## Arabidopsis thaliana LOX5 Linoleate 9S-lipoxygenase 5

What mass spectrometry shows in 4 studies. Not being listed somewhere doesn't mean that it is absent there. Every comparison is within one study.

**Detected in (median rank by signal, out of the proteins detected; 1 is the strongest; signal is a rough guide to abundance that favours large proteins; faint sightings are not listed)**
  seed | #2400 of 7800 (1 study)
  root | #2500 of 7800 (2 studies, 2300 to 2800)
  whole plant | #3800 of 10000 (1 study)